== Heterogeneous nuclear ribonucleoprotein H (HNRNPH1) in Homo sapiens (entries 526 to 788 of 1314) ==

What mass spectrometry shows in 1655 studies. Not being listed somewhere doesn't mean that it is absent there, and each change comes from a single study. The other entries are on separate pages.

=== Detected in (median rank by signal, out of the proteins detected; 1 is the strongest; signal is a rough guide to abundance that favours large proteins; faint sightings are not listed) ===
OE19 cells  #310 of 3200 (1 study)
gingiva  #200 of 1400 (1 study)
subplate  #160 of 830 (1 study)
cultured adipocytes  #420 of 6000 (1 study)
MAST109 cells  #510 of 8700 (1 study)
pancreatic duct-like organoids  #390 of 5200 (2 studies, 350 to 430)
intracellular in epithelial cells (Pseudomonas aeruginosa with Homo sapiens)  #350 of 4200 (1 study)
blastocyst  #410 of 5800 (1 study)
occipital cortex  #340 of 3800 (1 study)
DAOY cells  #420 of 5900 (2 studies, 110 to 730)
dorsal subventricular zone  #150 of 770 (1 study)
U937 cells  #400 of 5400 (6 studies, 72 to 980)
adipose tissue mast cells  #300 of 3000 (1 study)
BT-20 cells  #430 of 6000 (2 studies, 270 to 590)
fibroblasts  #420 of 5700 (6 studies, 81 to 680)
fibroblasts (Homo sapiens with Murine respirovirus)  #480 of 7300 (1 study)
skin mast cells  #300 of 2900 (1 study)
Caco-2 cells  #380 of 4500 (7 studies, 200 to 2300)
RPE1 cells  #310 of 3000 (6 studies, 120 to 590)
NCI-H2030 cells  #420 of 5600 (2 studies, 210 to 630)
bronchial epithelial cells  #340 of 3700 (3 studies, 180 to 360)
placenta  #230 of 1600 (3 studies, 220 to 970)
epithelial cells  #310 of 2900 (1 study)
MNT-1 cells  #440 of 5800 (2 studies, 300 to 580)
HEK293A cells  #380 of 4400 (1 study)
prostate  #290 of 2500 (5 studies, 250 to 530)
Mast97 cells  #550 of 8700 (1 study)
SCaBER cells  #430 of 5400 (1 study)
bone marrow leukemic blasts  #270 of 2200 (1 study)
stem cell-derived cerebral organoids  #440 of 5600 (1 study)
endothelial cells  #300 of 2700 (2 studies, 250 to 360)
intrahepatic cholangiocarcinoma cell lines  #310 of 2700 (1 study)
skin fibroblasts  #370 of 3900 (10 studies, middle half 280 to 540)
HEK293T cells (Homo sapiens with Human immunodeficiency virus 1)  #170 of 800 (1 study)
SK-MEL-147 cells  #540 of 8000 (1 study)
NCI-H1568 cells  #510 of 7200 (1 study)
colon  #400 of 4300 (8 studies, middle half 300 to 730)
myospheres  #300 of 2500 (1 study)
mature monocyte-derived dendritic cells (Homo sapiens with human herpesvirus 1)  #370 of 3800 (1 study)
dermal fibroblasts  #450 of 5300 (10 studies, middle half 210 to 740)
monocytes  #330 of 2900 (4 studies, 100 to 590)
LN-229 cells  #270 of 2000 (2 studies, 140 to 400)
iPSC-derived macrophages  #420 of 4500 (4 studies, 100 to 1100)
KCNR cells  #580 of 8700 (1 study)
PANC-1 and stellate cell co-culture  #290 of 2200 (1 study)
dentate gyrus  #440 of 4900 (1 study)
blood neutrophils  #390 of 3900 (8 studies, middle half 340 to 470)
Caco-2 cells (Homo sapiens with Severe acute respiratory syndrome coronavirus 2)  #450 of 5100 (4 studies, 190 to 530)
anterior lens capsule  #470 of 5500 (1 study)
colorectal tumor  #400 of 4000 (5 studies, 250 to 1600)
mature monocyte-derived dendritic cells (Homo sapiens with human herpesvirus 2)  #400 of 3800 (1 study)
SiHa cells (Homo sapiens with Human papillomavirus type 16)  #400 of 3900 (1 study)
92-1 cells  #350 of 2900 (1 study)
NCI-H1975 cells  #480 of 5500 (2 studies, 190 to 760)
mesenchymal stem cells  #450 of 4800 (4 studies, 270 to 2400)
mature monocyte-derived dendritic cells  #400 of 3800 (1 study)
lung airway cells  #250 of 1500 (1 study)
bile duct  #340 of 2800 (2 studies, 230 to 440)
UPMM3 cells  #370 of 3200 (1 study)
breast  #310 of 2300 (6 studies, 190 to 460)
spinal cord  #190 of 820 (1 study)
MRC-5 cells  #320 of 2400 (2 studies, 190 to 450)
epithelium overlying fibroblastic foci  #330 of 2500 (1 study)
monocyte-derived mature dendritic cells (Homo sapiens with Human alphaherpesvirus 2)  #410 of 3900 (1 study)
middle temporal gyrus  #370 of 3200 (1 study)
distal colon  #260 of 1600 (1 study)
Huh7 cells (Homo sapiens with SARS coronavirus)  #530 of 6500 (1 study)
RD cells (Homo sapiens with Enterovirus A71)  #340 of 2600 (1 study)
gingival crevicular fluid (Homo sapiens with microbial community)  #330 of 2500 (1 study)
SF188 cells  #350 of 2800 (1 study)
BLM cells  #580 of 7700 (1 study)
monocyte-derived mature dendritic cells  #410 of 3900 (1 study)
sensorimotor cortex  #380 of 3200 (1 study)
fibroblasts (Homo sapiens with human cytomegalovirus)  #540 of 6600 (1 study)
small airway  #340 of 2600 (1 study)
lymphoblastoid cells  #410 of 3600 (2 studies, 330 to 480)
HFFF-TERT fibroblasts (Homo sapiens with Vaccinia virus)  #560 of 6900 (2 studies, 560 to 570)
glioma stem cells  #570 of 7000 (3 studies, 95 to 880)
THP-1 cells (Homo sapiens with Mycobacterium marinum)  #380 of 3100 (1 study)
bone marrow mesenchymal progenitor cells  #400 of 3500 (1 study)
pancreatic tumor  #490 of 5100 (4 studies, 220 to 960)
HFFF-TERT fibroblasts  #570 of 6900 (2 studies)
rectal cancer  #440 of 4000 (1 study)
T47D cells  #450 of 4300 (8 studies, middle half 180 to 620)
thyroid gland  #440 of 4000 (3 studies, 250 to 440)
monocyte-derived mature dendritic cells (Homo sapiens with Human alphaherpesvirus 1)  #430 of 3900 (1 study)
brown adipocytes  #380 of 3100 (1 study)
organotypic epidermis  #580 of 6700 (1 study)
HFF-1 cells (Homo sapiens with Monkeypox virus)  #390 of 3000 (1 study)
myoblasts (Homo sapiens with Zika virus)  #410 of 3300 (1 study)
pericytes (Homo sapiens with Severe acute respiratory syndrome coronavirus 2)  #580 of 6500 (1 study)
KM12L4a cells  #540 of 5600 (1 study)
iPSC-derived microglia  #490 of 4800 (4 studies, 320 to 550)
air-liquid interface bronchial epithelial cultures (Homo sapiens with Rhinovirus C)  #310 of 1900 (1 study)
proximal colon  #280 of 1600 (1 study)
patient-derived tumoroids  #590 of 6600 (1 study)
telencephalic organoids  #560 of 5900 (1 study)
thyroid  #320 of 1900 (3 studies, 170 to 410)
A1847 cells  #480 of 4400 (1 study)
Tig120 fibroblasts  #430 of 3500 (1 study)
Huh7 cells (Homo sapiens with MERS coronavirus)  #600 of 6900 (1 study)
SK-MEL-2 cells  #590 of 6600 (1 study)
skin  #360 of 2400 (14 studies, middle half 310 to 540)
cerebellum  #450 of 3800 (3 studies, 190 to 870)
BT-549 cells  #570 of 5900 (4 studies, 300 to 770)
cartilage  #190 of 620 (1 study)
osteosarcoma cells  #630 of 7100 (1 study)
meningioma  #240 of 1100 (3 studies, 240 to 680)
pericytes (Homo sapiens with Human immunodeficiency virus 1 with Severe acute respiratory syndrome coronavirus 2)  #600 of 6500 (1 study)
differentiated neural progenitor cells  #580 of 5900 (1 study)
lung  #400 of 2900 (10 studies, middle half 310 to 500)
HCA2 fibroblasts  #330 of 2000 (1 study)
testis  #570 of 5700 (1 study)
pancreas  #450 of 3600 (6 studies, 240 to 570)
mitral valve  #330 of 1900 (2 studies, 310 to 340)
paraganglioma  #450 of 3500 (1 study)
HFFF-TERT fibroblasts (Homo sapiens with Human betaherpesvirus 5)  #640 of 7000 (2 studies, 500 to 780)
ABC-1 cells  #450 of 3300 (1 study)
neutrophils  #430 of 3100 (4 studies, 300 to 570)
colorectal adenoma  #560 of 5200 (2 studies, 410 to 710)
urothelial cells (Homo sapiens with BK polyomavirus)  #670 of 7500 (1 study)
glomeruli  #270 of 1200 (4 studies, 250 to 500)
CaOV3 cells  #550 of 5000 (1 study)
urothelial cells  #680 of 7500 (1 study)
endothelial colony forming cells  #710 of 8300 (1 study)
pancreatic tumor stroma  #340 of 1900 (1 study)
epidermis  #360 of 2100 (4 studies, 240 to 640)
bone marrow mesenchymal stromal cells  #550 of 4800 (2 studies, 540 to 550)
urinary bladder  #440 of 3100 (2 studies, 430 to 450)
melanoma tumor  #410 of 2700 (1 study)
thoracic aorta  #660 of 6800 (1 study)
interventricular septum  #590 of 5400 (1 study)
terminal ileum  #310 of 1500 (1 study)
right atrial appendage  #500 of 3900 (1 study)
MFM223 and MDA-MB-231 cells  #670 of 6900 (1 study)
myoblasts  #420 of 2700 (2 studies, 410 to 430)
HCT-15 cells  #620 of 5900 (2 studies, 160 to 1100)
LNCaP AI cells  #670 of 6700 (1 study)
glioblastoma tumor  #460 of 3100 (1 study)
testicular peritubular cells  #420 of 2600 (2 studies, 410 to 420)
upper respiratory tract swabs (Homo sapiens with Severe acute respiratory syndrome coronavirus 2)  #290 of 1200 (1 study)
vertebral bone  #160 of 360 (1 study)
3D intestinal model (Homo sapiens with Entamoeba histolytica)  #290 of 1200 (1 study)
transplanted colon organoids  #570 of 4700 (1 study)
hepatic progenitor cells  #480 of 3400 (1 study)
jejunal enterocytes  #660 of 6200 (1 study)
internal thoracic artery endothelial cells  #460 of 3000 (1 study)
SW1710 cells  #420 of 2500 (1 study)
myotubes  #420 of 2500 (3 studies, 110 to 660)
lung fibroblasts on scaffold  #170 of 390 (1 study)
hTERT-BJ-5ta fibroblasts  #410 of 2300 (1 study)
iPSC-derived cardioids  #580 of 4600 (1 study)
C3A cells  #510 of 3400 (1 study)
aortic smooth muscle cells  #620 of 5300 (1 study)
dental pulp  #260 of 870 (1 study)
anus  #440 of 2600 (1 study)
olfactory neuroepithelial cells  #470 of 2900 (1 study)
retina  #560 of 4100 (2 studies, 210 to 910)
SNU-C5 cells (Homo sapiens with Escherichia coli)  #840 of 9100 (1 study)
colon mucosa  #540 of 3700 (4 studies, 280 to 600)
parietal cortex  #530 of 3700 (1 study)
UMRC-2 cells  #430 of 2400 (1 study)
kidney tubulointerstitium  #730 of 6800 (1 study)
IMR-90 cells  #770 of 7500 (1 study)
brain  #610 of 4700 (5 studies, 230 to 1600)
sonicate fluid  #470 of 2700 (1 study)
tubulointerstitium  #320 of 1300 (1 study)
HCC1937 cells  #580 of 4100 (1 study)
astrocytes (Homo sapiens with Human immunodeficiency virus 1 with Severe acute respiratory syndrome coronavirus 2)  #680 of 5600 (1 study)
intestinal organoid monolayers (Homo sapiens with microbial community)  #720 of 6300 (1 study)
iris  #480 of 2800 (1 study)
UPMM2 cells  #500 of 3000 (1 study)
3D intestinal model  #300 of 1100 (1 study)
nasal epithelium ALI culture  #600 of 4300 (1 study)
coronary artery smooth muscle cells  #560 of 3600 (2 studies, 420 to 700)
white blood cells  #430 of 2100 (2 studies, 120 to 730)
SaOS-2 cells  #690 of 5400 (2 studies, 660 to 710)
786-O cells  #380 of 1600 (3 studies, 130 to 440)
renal proximal tubular epithelial cells  #820 of 7500 (1 study)
BJ fibroblasts  #470 of 2500 (1 study)
glomerulus  #410 of 1800 (5 studies, 240 to 2000)
cardiac fibroblasts  #540 of 3200 (2 studies, 270 to 810)
Hep3B2.1-7 cells  #780 of 6600 (1 study)
hair shaft  #200 of 440 (2 studies, 180 to 220)
SNU-C5 cells  #870 of 8000 (1 study)
nasal epithelium ALI culture (Homo sapiens with Severe acute respiratory syndrome coronavirus 2)  #640 of 4300 (1 study)
nasal mucosa  #480 of 2400 (2 studies, 340 to 620)
WI-38 cells  #490 of 2500 (1 study)
heart left ventricle  #620 of 4000 (4 studies, 340 to 2000)
podocytes  #510 of 2700 (2 studies, 190 to 830)
HFFF-TERT fibroblasts (Homo sapiens with human cytomegalovirus)  #750 of 5800 (1 study)
premotor cortex  #600 of 3700 (1 study)
renal proximal tubular epithelial cells (Homo sapiens with BK polyomavirus)  #870 of 7500 (1 study)
colon submucosa/wall  #550 of 3000 (1 study)
pancreatic cancer cell lines  #600 of 3500 (1 study)
reticulocytes  #350 of 1200 (1 study)
intestinal organoids  #360 of 1200 (2 studies, 220 to 500)
liver  #710 of 4700 (21 studies, middle half 550 to 890)
appendix  #470 of 2000 (1 study)
SGBS preadipocytes  #530 of 2600 (1 study)
spleen  #600 of 3200 (1 study)
RMG-1 cells  #530 of 2500 (1 study)
esophagus  #560 of 2800 (6 studies, 280 to 760)
BxPC-3 cells  #560 of 2800 (4 studies, 150 to 950)
giant cell tumor of bone cells  #900 of 7000 (1 study)
gastric tumor tissue immune cells  #430 of 1600 (1 study)
pericytes  #860 of 6500 (1 study)
HLE-B3 cells  #730 of 4600 (1 study)
dermis  #510 of 2300 (3 studies, 360 to 770)
K029A cells  #880 of 6600 (1 study)
pelvis  #800 of 5400 (1 study)
alveoli  #410 of 1400 (1 study)
articular cartilage  #670 of 3800 (2 studies, 320 to 1000)
skin-derived mast cells  #700 of 4100 (1 study)
U1 cells (Homo sapiens with Human immunodeficiency virus 1)  #880 of 6400 (1 study)
adrenal medulla  #540 of 2400 (1 study)
hepatocyte spheroids  #620 of 3200 (3 studies, 480 to 870)
temporal lobe  #680 of 3800 (1 study)
chorionic villi  #370 of 1100 (2 studies, 230 to 520)
3D bone model  #640 of 3300 (1 study)
sputum  #480 of 1800 (3 studies, 330 to 580)
stem cell-derived cardiomyocyte aggregates  #700 of 4000 (1 study)
HepAD38 cells  #740 of 4400 (1 study)
HFFF2 cells (Homo sapiens with Human betaherpesvirus 5)  #930 of 6800 (1 study)
visceral adipose tissue  #530 of 2300 (3 studies, 450 to 680)
astrocytes (Homo sapiens with Severe acute respiratory syndrome coronavirus 2)  #850 of 5600 (1 study)
primary hepatocytes  #800 of 4900 (3 studies, 640 to 880)
NCI-H292 cells  #520 of 2000 (1 study)
T2 cells  #780 of 4700 (1 study)
pancreatic stellate cells  #590 of 2600 (2 studies, 540 to 640)
monocytes (Homo sapiens with Zika virus)  #610 of 2800 (1 study)
kidney  #630 of 3000 (9 studies, middle half 410 to 1100)
seminal vesicle  #490 of 1800 (1 study)
peritoneum  #210 of 320 (1 study)
OCI cells  #620 of 2900 (1 study)
MDA-MB-415 cells  #740 of 4000 (1 study)
left ventricle  #800 of 4700 (4 studies, 700 to 960)
HaCaT cells (Homo sapiens with Human alphaherpesvirus 1)  #900 of 5800 (1 study)
left atrial appendage  #550 of 2200 (1 study)
CD4+CCR6+ T cells  #850 of 5000 (1 study)
HFFF2 cells  #990 of 6700 (1 study)
HepaRG cells  #570 of 2200 (3 studies, 530 to 900)
bone marrow reticulocytes  #510 of 1700 (1 study)
bone marrow stromal cells  #650 of 2800 (2 studies, 550 to 750)
kidney cortex  #690 of 3100 (3 studies, 500 to 1100)
saliva  #430 of 1200 (1 study)
MKN45 cells  #610 of 2400 (1 study)
mesangial cells  #1000 of 6800 (1 study)
cervical squamous cell carcinoma cells  #990 of 6300 (1 study)
cartilage chondrocytes  #690 of 3100 (1 study)
subcutaneous adipose tissue  #700 of 3100 (4 studies, 550 to 860)
right atrium  #920 of 5200 (2 studies, 870 to 960)
synovial fibroblasts  #590 of 2200 (3 studies, 110 to 1100)
RC-K8 cells  #1100 of 7800 (1 study)
HFF cells infected with parasites (Toxoplasma gondii with Homo sapiens)  #810 of 4000 (1 study)
muscle-tendon tissue  #700 of 3000 (1 study)
vertebra  #970 of 5700 (1 study)
hepatocytes  #770 of 3500 (7 studies, 620 to 1900)
leukocytes  #390 of 880 (1 study)
trigeminal ganglion  #630 of 2300 (1 study)
liver spheroids  #800 of 3700 (2 studies, 650 to 950)
intestine  #640 of 2400 (2 studies, 260 to 1000)
lens  #420 of 980 (1 study)